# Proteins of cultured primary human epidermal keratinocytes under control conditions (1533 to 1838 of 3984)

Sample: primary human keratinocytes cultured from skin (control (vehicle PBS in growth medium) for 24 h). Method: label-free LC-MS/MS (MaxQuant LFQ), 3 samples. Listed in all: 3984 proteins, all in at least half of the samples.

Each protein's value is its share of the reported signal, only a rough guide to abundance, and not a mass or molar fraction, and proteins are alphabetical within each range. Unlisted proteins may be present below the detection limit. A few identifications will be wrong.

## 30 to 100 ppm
ATP-binding cassette sub-family D member 3 (ABCD3) [P28288]; ATP-binding cassette sub-family F member 1 (ABCF1) [Q8NE71]; ATP-binding cassette sub-family F member 2 (ABCF2) [Q9UG63]; sn-1-specific diacylglycerol lipase ABHD11 (ABHD11) [Q8NFV4]; Golgi resident protein GCP60 (ACBD3) [Q9H3P7]; Actin-like protein 6A (ACTL6A) [O96019]; Aminoacylase-1 (ACY1) [Q03154]; Acireductone dioxygenase (ADI1) [Q9BV57]; Adenylosuccinate lyase (ADSL) [P30566]; Mitochondrial inner membrane m-AAA protease component AFG3L2 (AFG3L2) [Q9Y4W6]; A-kinase anchor protein 12 (AKAP12) [Q02952]; Aldehyde dehydrogenase X, mitochondrial (ALDH1B1) [P30837]; AP-1 complex subunit sigma-1A (AP1S1) [P61966]; AP-2 complex subunit mu (AP2M1) [Q96CW1]; AP-3 complex subunit mu-1 (AP3M1) [Q9Y2T2]; DNA dC->dU-editing enzyme APOBEC-3C (APOBEC3C) [Q9NRW3]; MICOS complex subunit MIC27 (APOOL) [Q6UXV4]; ADP-ribosylation factor GTPase-activating protein 2 (ARFGAP2) [Q8N6H7]; Arfaptin-1 (ARFIP1) [P53367]; Rho GTPase-activating protein 8 (ARHGAP8) [P85298]; ADP-ribosylation factor-like protein 3 (ARL3) [P36405]; Damage-control phosphatase ARMT1 (ARMT1) [Q9H993]; Ubiquitin-like-conjugating enzyme ATG3 (ATG3) [Q9NT62]; Sodium/potassium-transporting ATPase subunit beta-1 (ATP1B1) [P05026]; Plasma membrane calcium-transporting ATPase 4 (ATP2B4) [P23634]; Calcium-transporting ATPase type 2C member 1 (ATP2C1) [P98194]; V-type proton ATPase subunit d 1 (ATP6V0D1) [P61421].
V-type proton ATPase subunit F (ATP6V1F) [Q16864]; Branched-chain-amino-acid aminotransferase, cytosolic (BCAT1) [P54687]; B-cell lymphoma/leukemia 10 (BCL10) [O95999]; BET1 homolog (BET1) [O15155]; BH3-interacting domain death agonist (BID) [P55957]; Golgi-resident adenosine 3',5'-bisphosphate 3'-phosphatase (BPNT2) [Q9NX62]; Transcription factor BTF3 homolog 4 (BTF3L4) [Q96K17]; Mitotic checkpoint protein BUB3 (BUB3) [O43684]; Bystin (BYSL) [Q13895]; eIF5-mimic protein 1 (BZW2) [Q9Y6E2]; Probable cysteine--tRNA ligase, mitochondrial (CARS2) [Q9HA77]; Caspase-14 (CASP14) [P31944]; Catalase (CAT) [P04040]; Caveolin-2 (CAV2) [P51636]; Coiled-coil domain-containing protein 17 (CCDC17) [Q96LX7]; Membrane cofactor protein (CD46) [P15529]; Cyclin-dependent kinase 6 (CDK6) [Q00534]; Cyclin-dependent kinase inhibitor 2A (CDKN2A) [P42771]; Charged multivesicular body protein 3 (CHMP3) [Q9Y3E7]; Cysteine and histidine-rich domain-containing protein 1 (CHORDC1) [Q9UHD1]; Calcineurin B homologous protein 1 (CHP1) [Q99653]; CDGSH iron-sulfur domain-containing protein 1 (CISD1) [Q9NZ45]; Clathrin heavy chain 2 (CLTCL1) [P53675]; CKLF-like MARVEL transmembrane domain-containing protein 7 (CMTM7) [Q96FZ5]; Bifunctional coenzyme A synthase (COASY) [Q13057]; Conserved oligomeric Golgi complex subunit 8 (COG8) [Q96MW5]; Cytochrome c oxidase copper chaperone (COX17) [Q14061].
Oxygen-dependent coproporphyrinogen-III oxidase, mitochondrial (CPOX) [P36551]; Quinone oxidoreductase (CRYZ) [Q08257]; C-terminal-binding protein 1 (CTBP1) [Q13363]; C-terminal-binding protein 2 (CTBP2) [P56545]; Cullin-1 (CUL1) [Q13616]; Cullin-2 (CUL2) [Q13617]; Cytochrome b5 (CYB5A) [P00167]; NADH-cytochrome b5 reductase 2 (CYB5R2) [Q6BCY4]; Cytochrome P450 4F11 (CYP4F11) [Q9HBI6]; Deoxycytidylate deaminase (DCTD) [P32321]; Dynactin subunit 1 (DCTN1) [Q14203]; ATP-dependent RNA helicase DDX19A (DDX19A) [Q9NUU7]; ATP-dependent RNA helicase DDX42 (DDX42) [Q86XP3]; RNA helicase (DDX46) [A0A0C4DG89]; Density-regulated protein (DENR) [O43583]; Dehydrogenase/reductase SDR family member 1 (DHRS1) [Q96LJ7]; Pre-mRNA-splicing factor ATP-dependent RNA helicase PRP16 (DHX38) [Q92620]; Dedicator of cytokinesis protein 7 (DOCK7) [Q96N67]; UDP-N-acetylglucosamine--dolichyl-phosphate N-acetylglucosaminephosphotransferase (DPAGT1) [Q9H3H5]; Dr1-associated corepressor (DRAP1) [Q14919]; Developmentally-regulated GTP-binding protein 1 (DRG1) [Q9Y295]; Cytoplasmic dynein 1 light intermediate chain 1 (DYNC1LI1) [Q9Y6G9]; Early endosome antigen 1 (EEA1) [Q15075]; Elongation factor-like GTPase 1 (EFL1) [Q7Z2Z2]; Eukaryotic translation initiation factor 2A (EIF2A) [Q9BY44]; Translation initiation factor eIF2B subunit alpha (EIF2B1) [Q14232]; Translation initiation factor eIF2B subunit beta (EIF2B2) [P49770].
Engulfment and cell motility protein 3 (ELMO3) [Q96BJ8]; ER membrane protein complex subunit 2 (EMC2) [Q15006]; ER membrane protein complex subunit 3 (EMC3) [Q9P0I2]; Emerin (EMD) [P50402]; Epidermal growth factor receptor kinase substrate 8-like protein 2 (EPS8L2) [Q9H6S3]; Fumarylacetoacetase (FAH) [P16930]; Oxaloacetate tautomerase FAHD2A, mitochondrial (FAHD2A/FAHD2B) [Q96GK7]; Filamin-binding LIM protein 1 (FBLIM1) [Q8WUP2]; NADPH:adrenodoxin oxidoreductase, mitochondrial (FDXR) [P22570]; Fibroblast growth factor-binding protein 1 (FGFBP1) [Q14512]; Peptidyl-prolyl cis-trans isomerase FKBP8 (FKBP8) [Q14318]; Protein furry homolog-like (FRYL) [O94915]; Polypeptide N-acetylgalactosaminyltransferase 2 (GALNT2) [Q10471]; Utp12 domain-containing protein (GATD3B) [H7C1F6]; 1,4-alpha-glucan-branching enzyme (GBE1) [Q04446]; Gamma-glutamylcyclotransferase (GGCT) [O75223]; GRB10-interacting GYF protein 2 (GIGYF2) [Q6Y7W6]; GMP reductase 2 (GMPR2) [Q9P2T1]; Guanine nucleotide-binding protein subunit alpha-11 (GNA11) [P29992]; Glucosamine-6-phosphate deaminase 1 (GNPDA1) [P46926]; Glucosamine-6-phosphate deaminase 2 (GNPDA2) [Q8TDQ7]; N-acetylglucosamine-6-sulfatase (GNS) [P15586]; Glycogen synthase kinase-3 beta (GSK3B) [P49841]; General transcription factor IIF subunit 1 (GTF2F1) [P35269]; General transcription factor IIF subunit 2 (GTF2F2) [P13984]; Guanylate kinase (GUK1) [Q16774]; Very-long-chain (3R)-3-hydroxyacyl-CoA dehydratase 2 (HACD2) [Q6Y1H2].
Very-long-chain (3R)-3-hydroxyacyl-CoA dehydratase 3 (HACD3) [Q9P035]; Hydroxyacylglutathione hydrolase, mitochondrial (HAGH) [Q16775]; Histone deacetylase 2 (HDAC2) [Q92769]; 3-hydroxyisobutyryl-CoA hydrolase, mitochondrial (HIBCH) [Q6NVY1]; Adenosine 5'-monophosphoramidase HINT2 (HINT2) [Q9BX68]; Hexokinase-2 (HK2) [P52789]; Non-histone chromosomal protein HMG-14 (HMGN1) [P05114]; Heterogeneous nuclear ribonucleoprotein H2 (HNRNPH2) [P55795]; Heterogeneous nuclear ribonucleoprotein U-like protein 1 (HNRNPUL1) [Q9BUJ2]; Hydroxysteroid dehydrogenase-like protein 2 (HSDL2) [Q6YN16]; Hsp70-binding protein 1 (HSPBP1) [Q9NZL4]; 10 kDa heat shock protein, mitochondrial (HSPE1-MOB4) [S4R3N1]; Insulin-degrading enzyme (IDE) [P14735]; Isocitrate dehydrogenase [NAD] subunit gamma, mitochondrial (IDH3G) [P51553]; Immediate early response 3-interacting protein 1 (IER3IP1) [Q9Y5U9]; Interferon-induced transmembrane protein 3 (IFITM3/IFITM1/IFITM2) [Q01628]; Intraflagellar transport protein 25 homolog (IFT25) [Q9Y547]; Interleukin-18 (IL18) [Q14116]; Scaffold protein ILK (ILK) [Q13418]; 2-hydroxyacyl-CoA lyase 2 (ILVBL) [A1L0T0]; Importin-4 (IPO4) [Q8TEX9]; Importin-9 (IPO9) [Q96P70]; Interferon regulatory factor 3 (IRF3) [Q14653]; IST1 homolog (IST1) [P53990]; Inositol-trisphosphate 3-kinase C (ITPKC) [Q96DU7]; Inositol 1,4,5-trisphosphate-gated calcium channel ITPR3 (ITPR3) [Q14573]; BTB/POZ domain-containing protein KCTD12 (KCTD12) [Q96CX2].
Lysine-specific histone demethylase 1A (KDM1A) [O60341]; Kinesin light chain 1 (KLC1) [Q07866]; Kinesin light chain 3 (KLC3) [Q6P597]; Keratin, type II cytoskeletal 6B (KRT6B) [P04259]; Ragulator complex protein LAMTOR1 (LAMTOR1) [Q6IAA8]; Ragulator complex protein LAMTOR2 (LAMTOR2) [Q9Y2Q5]; Glutathione S-transferase LANCL1 (LANCL1) [O43813]; LEM domain-containing protein 2 (LEMD2) [Q8NC56]; Protein lin-7 homolog C (LIN7C) [Q9NUP9]; Lamin-B1 (LMNB1) [P20700]; Lysophosphatidylcholine acyltransferase 1 (LPCAT1) [Q8NF37]; Lysophosphatidylcholine acyltransferase 2 (LPCAT2) [Q7L5N7]; Lipoma-preferred partner (LPP) [Q93052]; Alpha-2-macroglobulin receptor-associated protein (LRPAP1) [P30533]; U6 snRNA-associated Sm-like protein LSm2 (LSM2) [Q9Y333]; U6 snRNA-associated Sm-like protein LSm3 (LSM3) [P62310]; Luc7-like protein 3 (LUC7L3) [O95232]; Microtubule-actin cross-linking factor 1, isoforms 1/2/3/4/5 (MACF1) [Q9UPN3]; Alpha-mannosidase 2 (MAN2A1) [Q16706]; Microtubule-associated protein 1 light chain 3 beta (MAP1LC3B/MAP1LC3B2) [Q9GZQ8]; Myristoylated alanine-rich C-kinase substrate (MARCKS) [P29966]; Muscleblind-like protein 1 (MBNL1) [Q9NR56]; DNA replication licensing factor MCM3 (MCM3) [P25205]; DNA replication licensing factor MCM6 (MCM6) [Q14566]; Calcium uniporter protein, mitochondrial (MCU) [Q8NE86]; Alpha-1,3-mannosyl-glycoprotein 2-beta-N-acetylglucosaminyltransferase (MGAT1) [P26572]; MMS19 nucleotide excision repair protein homolog (MMS19) [Q96T76].
Methylmalonyl-CoA mutase, mitochondrial (MMUT) [P22033]; Phosphatidylinositol-3,5-bisphosphate 3-phosphatase MTMR6 (MTMR6) [Q9Y217]; Matrix-remodeling-associated protein 7 (MXRA7) [P84157]; Myosin-10 (MYH10) [P35580]; Unconventional myosin-IXb (MYO9B) [Q13459]; NEDD8-activating enzyme E1 regulatory subunit (NAE1) [Q13564]; N-acetyl-D-glucosamine kinase (NAGK) [Q9UJ70]; Protein NDRG3 (NDRG3) [Q9UGV2]; NADH dehydrogenase [ubiquinone] 1 alpha subcomplex subunit 3 (NDUFA3) [O95167]; NADH dehydrogenase [ubiquinone] 1 beta subcomplex subunit 3 (NDUFB3) [O43676]; NADH dehydrogenase [ubiquinone] 1 beta subcomplex subunit 9 (NDUFB9) [Q9Y6M9]; NADH dehydrogenase [ubiquinone] iron-sulfur protein 5 (NDUFS5) [O43920]; NADH dehydrogenase [ubiquinone] iron-sulfur protein 6, mitochondrial (NDUFS6) [O75380]; NADH dehydrogenase [ubiquinone] iron-sulfur protein 8, mitochondrial (NDUFS8) [O00217]; NADH dehydrogenase [ubiquinone] flavoprotein 2, mitochondrial (NDUFV2) [P19404]; Na(+)/H(+) exchange regulatory cofactor NHE-RF1 (NHERF1) [O14745]; Protein Niban 1 (NIBAN1) [Q9BZQ8]; Neurolysin, mitochondrial (NLN) [Q9BYT8]; NAD(P) transhydrogenase, mitochondrial (NNT) [Q13423]; Nucleolar protein 56 (NOP56) [O00567]; Nuclear receptor-binding protein (NRBP1) [Q9UHY1]; Nuclear pore complex protein Nup155 (NUP155) [O75694]; Nucleoporin p54 (NUP54) [Q7Z3B4]; Nuclear pore glycoprotein p62 (NUP62) [P37198]; PALM2-AKAP2 fusion protein (PALM2AKAP2) [Q9Y2D5]; Alpha-parvin (PARVA) [Q9NVD7]; PRKC apoptosis WT1 regulator protein (PAWR) [Q96IZ0].
PEST proteolytic signal-containing nuclear protein (PCNP) [Q8WW12]; PDZ and LIM domain protein 2 (PDLIM2) [Q96JY6]; Sister chromatid cohesion protein PDS5 homolog A (PDS5A) [Q29RF7]; Peflin (PEF1) [Q9UBV8]; Peroxisomal membrane protein 11B (PEX11B) [O96011]; Peroxisomal membrane protein PEX14 (PEX14) [O75381]; Phosphoglucomutase-1 (PGM1) [P36871]; Phosphatidylinositol 4-kinase type 2-alpha (PI4K2A) [Q9BTU6]; Presequence protease, mitochondrial (PITRM1) [Q5JRX3]; Plakophilin-2 (PKP2) [Q99959]; Phospholipase A-2-activating protein (PLAA) [Q9Y263]; Urokinase-type plasminogen activator (PLAU) [P00749]; Procollagen-lysine,2-oxoglutarate 5-dioxygenase 1 (PLOD1) [Q02809]; DNA-directed RNA polymerase I subunit RPA1 (POLR1A) [O95602]; DNA-directed RNA polymerases I, II, and III subunit RPABC5 (POLR2L) [P62875]; Liprin-beta-1 (PPFIBP1) [Q86W92]; Peptidyl-prolyl cis-trans isomerase C (PPIC) [P45877]; Peptidyl-prolyl cis-trans isomerase D (PPID) [Q08752]; Peptidyl-prolyl cis-trans isomerase H (PPIH) [O43447]; Protein phosphatase 1G (PPM1G) [O15355]; RelA-associated inhibitor (PPP1R13L) [Q8WUF5]; Serine/threonine-protein phosphatase 2A catalytic subunit alpha isoform (PPP2CA) [P67775]; Serine/threonine-protein phosphatase 2A 56 kDa regulatory subunit delta isoform (PPP2R5D) [Q14738]; Serine/threonine-protein phosphatase 4 regulatory subunit 1 (PPP4R1) [Q8TF05]; 5'-AMP-activated protein kinase catalytic subunit alpha-1 (PRKAA1) [Q13131]; Proteasome inhibitor PI31 subunit (PSMF1) [Q92530]; Proteasome assembly chaperone 2 (PSMG2) [Q969U7].
Phosphoserine phosphatase (PSPH) [P78330]; Serine/threonine-protein phosphatase 2A activator (PTPA) [Q15257]; Tyrosine-protein phosphatase non-receptor type 2 (PTPN2) [P17706]; Ras-related protein Rab-31 (RAB31) [Q13636]; Ras-related protein Rab-32 (RAB32) [Q13637]; Rab3 GTPase-activating protein catalytic subunit (RAB3GAP1) [Q15042]; Rab3 GTPase-activating protein non-catalytic subunit (RAB3GAP2) [Q9H2M9]; Ras-related protein Rab-43 (RAB43) [Q86YS6]; Ras-related protein Rab-5A (RAB5A) [P20339]; RNA-binding protein Raly (RALY) [Q9UKM9]; Ran-binding protein 3 (RANBP3) [Q9H6Z4]; RNA-binding protein 3 (RBM3) [P98179]; RNA-binding protein 39 (RBM39) [Q14498]; Regulator of microtubule dynamics protein 3 (RMDN3) [Q96TC7]; Replication protein A 32 kDa subunit (RPA2) [P15927]; Ras-related GTP-binding protein A (RRAGA/RRAGB) [Q7L523]; Ribosome-binding protein 1 (RRBP1) [Q9P2E9]; RNA transcription, translation and transport factor protein (RTRAF) [Q9Y224]; Small COPII coat GTPase SAR1B (SAR1B) [Q9Y6B6]; Retinoid-inducible serine carboxypeptidase (SCPEP1) [Q9HB40]; Protein transport protein Sec24C (SEC24C) [P53992]; Protein sel-1 homolog 1 (SEL1L) [Q9UBV2]; Serpin B8 (SERPINB8) [P50452]; Splicing factor 3B subunit 5 (SF3B5) [Q9BWJ5]; Sphingosine-1-phosphate lyase 1 (SGPL1) [O95470]; Endophilin-B2 (SH3GLB2) [Q9NR46]; SH3 and PX domain-containing protein 2A (SH3PXD2A) [Q5TCZ1].
Sigma non-opioid intracellular receptor 1 (SIGMAR1) [Q99720]; Superkiller complex protein 8 (SKIC8) [Q9GZS3]; Neutral amino acid transporter B(0) (SLC1A5) [Q15758]; Electrogenic aspartate/glutamate antiporter SLC25A13, mitochondrial (SLC25A13) [Q9UJS0]; SLC35A4 upstream open reading frame protein (SLC35A4) [L0R6Q1]; Adenosine 3'-phospho 5'-phosphosulfate transporter 1 (SLC35B2) [Q8TB61]; Schlafen family member 5 (SLFN5) [Q08AF3]; Sarcolemmal membrane-associated protein (SLMAP) [Q14BN4]; Structural maintenance of chromosomes protein 4 (SMC4) [Q9NTJ3]; U2 small nuclear ribonucleoprotein A' (SNRPA1) [P09661]; C-Jun-amino-terminal kinase-interacting protein 4 (SPAG9) [O60271]; Serine palmitoyltransferase 2 (SPTLC2) [O15270]; Sequestosome-1 (SQSTM1) [Q13501]; Splicing regulatory glutamine/lysine-rich protein 1 (SREK1) [Q8WXA9]; Signal recognition particle subunit SRP72 (SRP72) [O76094]; Serrate RNA effector molecule homolog (SRRT) [Q9BXP5]; Signal transducing adapter molecule 1 (STAM) [Q92783]; Stromal interaction molecule 1 (STIM1) [Q13586]; Serine/threonine-protein kinase 26 (STK26) [Q9P289]; STE20/SPS1-related proline-alanine-rich protein kinase (STK39) [Q9UEW8]; E3 ubiquitin-protein ligase CHIP (STUB1) [Q9UNE7]; Switch-associated protein 70 (SWAP70) [Q9UH65]; Synaptojanin-2-binding protein (SYNJ2BP) [P57105]; Transgelin-3 (TAGLN3) [Q9UI15]; Tapasin (TAPBP) [O15533]; Tubulin-specific chaperone D (TBCD) [Q9BTW9]; F-box-like/WD repeat-containing protein TBL1XR1 (TBL1XR1) [Q9BZK7].
Transcription elongation factor A protein 1 (TCEA1) [P23193]; Transferrin receptor protein 1 (TFRC) [P02786]; Tight junction protein 2 (TJP2) [Q9UDY2]; Transmembrane 9 superfamily member 4 (TM9SF4) [Q92544]; Calcium load-activated calcium channel (TMCO1) [Q9UM00]; Transmembrane emp24 domain-containing protein 3 (TMED3) [Q9Y3Q3]; Transmembrane emp24 domain-containing protein 4 (TMED4) [Q7Z7H5]; Transmembrane emp24 domain-containing protein 5 (TMED5) [Q9Y3A6]; Transmembrane protein 256 (TMEM256) [Q8N2U0]; Transmembrane protein 263 (TMEM263) [Q8WUH6]; Transmembrane protein 87A (TMEM87A) [Q8NBN3]; 182 kDa tankyrase-1-binding protein (TNKS1BP1) [Q9C0C2]; Tensin-4 (TNS4) [Q8IZW8]; Toll-interacting protein (TOLLIP) [Q9H0E2]; Mitochondrial import receptor subunit TOM22 homolog (TOMM22) [Q9NS69]; Tumor protein p53-inducible protein 11 (TP53I11) [E9PIK4]; Trophoblast glycoprotein (TPBG) [Q13641]; Tripeptidyl-peptidase 2 (TPP2) [P29144]; Transformer-2 protein homolog beta (TRA2B) [P62995]; E3 ubiquitin/ISG15 ligase TRIM25 (TRIM25) [Q14258]; Elongation factor Ts, mitochondrial (TSFM) [P43897]; Thiosulfate:glutathione sulfurtransferase (TSTD1) [Q8NFU3]; Tubulin gamma-1 chain (TUBG1/TUBG2) [P23258]; NEDD8-activating enzyme E1 catalytic subunit (UBA3) [Q8TBC4]; Ubiquitin-like modifier-activating enzyme 5 (UBA5) [Q9GZZ9]; Ubiquitin-conjugating enzyme E2 variant 2 (UBE2V2) [Q15819]; Ubiquitin-like domain-containing CTD phosphatase 1 (UBLCP1) [Q8WVY7].
E3 ubiquitin-protein ligase UBR4 (UBR4) [Q5T4S7]; E3 UFM1-protein ligase 1 (UFL1) [O94874]; Cytochrome b-c1 complex subunit 8 (UQCRQ) [O14949]; Ubiquitin carboxyl-terminal hydrolase 9X (USP9X) [Q93008]; Methylosome protein WDR77 (WDR77) [Q9BQA1]; YTH domain-containing family protein 2 (YTHDF2) [Q9Y5A9]; Zinc finger CCCH domain-containing protein 15 (ZC3H15) [Q8WU90]; Protein ZNRD2 (ZNRD2) [O60232]; Centromere/kinetochore protein zw10 homolog (ZW10) [O43264].